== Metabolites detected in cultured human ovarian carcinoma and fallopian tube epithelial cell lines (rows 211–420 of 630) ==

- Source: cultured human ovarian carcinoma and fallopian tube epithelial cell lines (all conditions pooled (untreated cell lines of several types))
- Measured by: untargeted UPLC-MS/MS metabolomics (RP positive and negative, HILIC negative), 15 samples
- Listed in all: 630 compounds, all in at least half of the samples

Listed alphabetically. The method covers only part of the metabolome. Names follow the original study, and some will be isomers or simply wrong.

- Dihydroxyacetone phosphate
- Dimethylglycine
- Dimethylmalonic acid	detected in 11 of 15
- EPA
- Ergothioneine	detected in 10 of 15
- Erythritol
- Erythronic acid (tentative)
- Ethylmalonic acid	detected in 12 of 15
- FA 12:0
- FA 12:1
- FA 14:1
- FA 17:0
- FA 17:1
- FA 18:3
- FA 19:1
- FA 20:0
- FA 20:1
- FA 20:2
- FA 20:3
- FA 22:1
- FA 22:2
- FA 22:3
- FA 22:3 (tentative)	detected in 12 of 15
- FA 22:4	detected in 11 of 15
- FA 22:5
- FAD
- FMN
- Fructose
- Fumaric acid
- GABA
- Galactitol
- Galactonic acid
- Galactose 1-phosphate
- Galactosylglycerol (tentative)
- gamma-Glutamyl-2-aminobutyric acid
- gamma-Glutamyl-epsilon-lysine
- gamma-Glutamylcysteine
- gamma-Glutamylglutamic acid
- gamma-Glutamylglutamine
- gamma-Glutamylglycine	detected in 8 of 15
- gamma-Glutamylisoleucine (tentative)
- gamma-Glutamylleucine
- gamma-Glutamylmethionine
- gamma-Glutamylphenylalanine	detected in 9 of 15
- gamma-Glutamylthreonine
- gamma-Glutamylvaline
- GDP
- GDP-fucose
- Gluconic acid
- Glucose
- Glucose 6-phosphate
- Glucuronic acid
- Glutamic acid
- Glutamic acid gamma-methyl ester
- Glutamine
- Glutaric acid
- Glutathione
- Glutathione disulfide
- Glyceric acid
- Glycerol
- Glycerol 2-phosphate	detected in 8 of 15
- Glycerol 3-phosphate
- Glycerophosphocholine
- Glycerophosphoethanolamine
- Glycerophosphoglycerol
- Glycerophosphoinositol (tentative)
- Glycerophosphoserine (tentative)
- Glycine
- Glycylisoleucine	detected in 10 of 15
- Glycylleucine	detected in 11 of 15
- Glycylvaline	detected in 10 of 15
- GMP
- Guanidoacetic acid	detected in 12 of 15
- Guanine
- Guanosine
- Gulonic acid (tentative)
- Hexadecanedioic acid
- HexCer 18:0;O2/18:0 (tentative)
- HexCer 18:1;O2/16:0
- HexCer 18:1;O2/18:0
- HexCer 18:1;O2/24:1 (tentative)
- HexCer 18:1;O2/24:1;OH (tentative)	detected in 9 of 15
- HexCer 18:2;O2/22:0 (tentative)
- HexCer 38:1;O2 (tentative)
- HexCer 41:2;O2 (tentative)
- Hexose bisphosphate
- Hippuric acid
- Histidine
- Histidine methyl ester
- Homoarginine
- Homocitrulline
- Homocysteine
- Homostachydrine (tentative)
- Hypotaurine
- Hypoxanthine
- Imidazoleacetic acid
- Imidazolelactic acid
- Imidazolepropionic acid
- IMP
- Indolelactic acid
- Inosine
- Inositol 1-phosphate
- Isocitric acid
- Isoleucine
- Isoleucylglycine
- Kynurenine
- LacCer 18:1;O2/16:0
- LacCer 18:1;O2/24:1 (tentative)
- Lactic acid
- Lactose
- Lanthionine	detected in 12 of 15
- Leucine
- Leucylglutamine (tentative)	detected in 11 of 15
- Leucylglycine
- Lignoceroyl ethanolamide (tentative)	detected in 9 of 15
- Linoleic acid
- Linoleoyl ethanolamide
- Linoleoylcholine (tentative)	detected in 8 of 15
- LPC 16:0
- LPC 16:0 (tentative)
- LPC 16:1 (tentative)
- LPC 18:0
- LPC 18:1
- LPC 18:2
- LPC 20:4 (tentative)
- LPC P-16:0 (tentative)
- LPE 16:0
- LPE 18:0
- LPE 18:0 (tentative)
- LPE 18:1
- LPE 18:2 (tentative)
- LPE 20:4 (tentative)
- LPE P-16:0 (tentative)
- LPE P-18:0 (tentative)
- LPE P-18:1 (tentative)
- LPG 16:0 (tentative)
- LPG 18:0
- LPG 18:1 (tentative)
- LPG 18:2 (tentative)
- LPI 16:0
- LPI 18:0
- LPI 18:1 (tentative)
- LPI 18:2 (tentative)	detected in 9 of 15
- LPI 20:4 (tentative)
- LPS 18:0 (tentative)
- LPS 18:1
- Lysine
- Maleic acid
- Malic acid
- Malonic acid
- Maltose	detected in 11 of 15
- Mannitol or Sorbitol
- Mannose 6-phosphate
- Mead acid
- Methionine
- Methionine sulfone
- Methionine sulfoxide
- Methylmalonic acid
- Methylphosphate
- Methylsuccinic acid
- MG 14:0
- MG 15:0	detected in 10 of 15
- MG 16:0
- MG 16:1 (tentative)
- MG 18:1
- MG 18:2	detected in 11 of 15
- MG 20:3	detected in 11 of 15
- MG 20:4	detected in 11 of 15
- MG 22:6	detected in 12 of 15
- myo-Inositol
- Myristic acid
- N-Acetylalanine
- N-Acetylarginine
- N-Acetylasparagine
- N-Acetylaspartic acid
- N-Acetylaspartylglutamic acid
- N-Acetylcadaverine	detected in 9 of 15
- N-Acetylcysteine
- N-Acetylglucosamine 1-phosphate
- N-Acetylglucosamine 6-phosphate
- N-Acetylglucosamine or N-Acetylgalactosamine
- N-Acetylglucosaminylasparagine
- N-Acetylglutamic acid
- N-Acetylglutamine
- N-Acetylglycine
- N-Acetylhistidine
- N-Acetylisoleucine
- N-Acetylleucine
- N-Acetylmethionine
- N-Acetylmethionine sulfoxide
- N-Acetylneuraminic acid
- N-Acetylphenylalanine	detected in 12 of 15
- N-Acetylputrescine
- N-Acetylserine
- N-Acetyltaurine
- N-Acetylthreonine
- N-Acetylvaline
- N-Carbamoylaspartic acid	detected in 11 of 15
- N-delta-Acetylornithine
- N-Formylmethionine
- N-Formylphenylalanine
- N-Glycolylneuraminic acid
- N-Methylproline
- N-Monomethylarginine
- N-Oleoyltaurine	detected in 9 of 15
- N-Stearoyltaurine	detected in 10 of 15
- N2,N2-Dimethylguanosine
- N2-Methylguanosine
- N4-Acetylspermidine
- N6,N6,N6-Trimethyllysine